PS O-40:7

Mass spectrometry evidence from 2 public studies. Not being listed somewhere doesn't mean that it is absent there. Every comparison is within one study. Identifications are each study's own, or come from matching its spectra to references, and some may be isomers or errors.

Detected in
frontal cortex (Homo sapiens); 1 study

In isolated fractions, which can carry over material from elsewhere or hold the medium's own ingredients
frontal cortex, extracellular vesicles (Homo sapiens); 1 study
skeletal muscle, mitochondria (Mus musculus); 1 study